Mus musculus Frmpd3 (FERM and PDZ domain-containing 3)

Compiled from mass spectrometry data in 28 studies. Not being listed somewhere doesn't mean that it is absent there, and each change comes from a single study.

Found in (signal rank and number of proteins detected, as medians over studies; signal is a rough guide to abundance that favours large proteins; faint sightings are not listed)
forearm bone	rank 2000 of 6400 (1 study)
hippocampus	rank 3000 of 7300 (7 studies, 1600 to 5000)
cerebral cortex	rank 3500 of 7000 (5 studies, 3100 to 4400)
dentate gyrus	rank 2900 of 4700 (1 study)
brain endothelial cells	rank 3600 of 7200 (1 study)
prefrontal cortex	rank 3900 of 6400 (1 study)
brain	rank 4400 of 7600 (4 studies, 3300 to 4700)
liver	rank 5400 of 11000 (1 study)
hypothalamus	rank 4200 of 6600 (2 studies, 3700 to 4800)
thalamus	rank 5300 of 8800 (1 study)
kidney	rank 6000 of 11000 (1 study)
cortical neurons	rank 5900 of 8600 (1 study)

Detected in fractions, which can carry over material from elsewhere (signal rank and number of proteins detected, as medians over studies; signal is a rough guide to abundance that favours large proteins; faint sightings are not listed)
cerebral cortex, synaptoneurosomes	rank 2600 of 8600 (1 study)

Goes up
LPS and IL-4 (24 h) vs naive [CD19+ B cells sorted from lymph nodes of adult C57BL/6 mice]: quantified only in LPS + IL-4 (n=3)
4 weeks vs 1 week of age [brain of C57BL/6J mice]: 3.4× (n=9)

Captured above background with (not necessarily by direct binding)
PSD95 turboID vs cytosolic turboID [streptavidin pull-downs of biotinylated proteins from mouse cortical neurons]: 5.7× (n=2)
Homer1 turboID vs cytosolic turboID [streptavidin pull-downs of biotinylated proteins from mouse cortical neurons]: 5.5× (n=2)
PSD95 intrabody-TurboID vs control TurboID, wild-type mice, 1 month [biotinylated proteins captured from hippocampal CA1 pyramidal neurons of mice]: 3.6× (n=4)
PSD95 intrabody-TurboID vs control TurboID, AppNL-G-F mice, 1 month [biotinylated proteins captured from hippocampal CA1 pyramidal neurons of mice]: 3.4× (n=4)
PSD95 intrabody-TurboID vs control TurboID, wild-type mice, 6 months [biotinylated proteins captured from hippocampal CA1 pyramidal neurons of mice]: 3.9× (n=4)
PSD95 intrabody-TurboID vs control TurboID, AppNL-G-F mice, 6 months [biotinylated proteins captured from hippocampal CA1 pyramidal neurons of mice]: 3.9× (n=4); this study has 4 more such comparisons
PSD-targeted TurboID vs no TurboID [streptavidin pull-downs from somatosensory cortex of Tlx3-Cre mice (layer 5 IT neurons)]: quantified only in Tlx3 PSD (n=2)
PSD-targeted TurboID vs cytoplasmic TurboID [streptavidin pull-downs from somatosensory cortex of Tlx3-Cre mice (layer 5 IT neurons)]: 7.8× (n=3)
PSD-targeted TurboID vs no TurboID [streptavidin pull-downs from somatosensory cortex of Sim1-Cre mice (layer 5 PT neurons)]: quantified only in Sim1 PSD (n=2)
PSD-targeted TurboID vs cytoplasmic TurboID [streptavidin pull-downs from somatosensory cortex of Sim1-Cre mice (layer 5 PT neurons)]: 5.6× (n=3)

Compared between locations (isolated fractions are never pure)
cranial vs spinal motor neurons, both untreated at 0 h [Mus musculus]: 1.9× lower (n=2)
kidney vs brain [Mus musculus]: 1.8× lower (n=2)

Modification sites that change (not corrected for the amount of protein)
S1160 phosphorylation (A0A140LIW3): pilocarpine-induced status epilepticus vs mock treatment, both 4 h after, diazepam given to both [hippocampus of adult male C57BL/6N mice]: 1.4× lower (n=4)
S1160 phosphorylation (A0A140LIW3): pilocarpine-induced status epilepticus vs mock treatment, both 24 h after, diazepam given to both [hippocampus of adult male C57BL/6N mice]: 1.4× lower (n=4)
S1178 phosphorylation (A0A140LIW3): pilocarpine-induced status epilepticus vs mock treatment, both 24 h after, diazepam given to both [hippocampus of adult male C57BL/6N mice]: 1.3× lower (n=4)
S1491 phosphorylation (A0A140LIW3): pilocarpine-induced status epilepticus vs mock treatment, both 24 h after, diazepam given to both [hippocampus of adult male C57BL/6N mice]: 1.5× higher (n=4)
S562 phosphorylation (A0A140LIW3): pilocarpine-induced status epilepticus vs mock treatment, both 4 h after, diazepam given to both [hippocampus of adult male C57BL/6N mice]: 1.5× lower (n=4)
S562 phosphorylation (A0A140LIW3): pilocarpine-induced status epilepticus vs mock treatment, both 24 h after, diazepam given to both [hippocampus of adult male C57BL/6N mice]: 1.5× lower (n=4)